Rattus norvegicus Chst11 (Carbohydrate sulfotransferase 11) [P69478]

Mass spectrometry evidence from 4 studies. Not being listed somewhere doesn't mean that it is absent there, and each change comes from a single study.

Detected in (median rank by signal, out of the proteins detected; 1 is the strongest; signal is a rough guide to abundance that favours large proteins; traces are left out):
RCS cells	no. 1100 of 3400 (1 study)
INS-1E cells	no. 4900 of 10000 (1 study)

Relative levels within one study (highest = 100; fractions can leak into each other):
fractions of INS-1E cells: nucleus 100, membranes 95, whole 47

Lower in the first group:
serum-free culture medium of rat C6 glioma cells | 50 µM proprotein convertase inhibitor vs DMSO | 2.3x (n=3)
membrane-enriched fraction of rat L6 myoblast cell line differentiated into myotubes | 1 day of differentiation vs undifferentiated myoblasts | 1.7x (n=3)
membrane-enriched fraction of rat L6 myoblast cell line differentiated into myotubes | 3 days of differentiation vs undifferentiated myoblasts | 2.1x (n=3)
membrane-enriched fraction of rat L6 myoblast cell line differentiated into myotubes | 7-day myotubes vs undifferentiated myoblasts | 3.1x (n=3)

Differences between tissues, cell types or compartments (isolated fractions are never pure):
Rattus norvegicus INS-1E cells | membrane fraction vs total lysate | 1.6x higher (n=3)
Rattus norvegicus INS-1E cells | nucleus vs total lysate | 2x higher (n=3)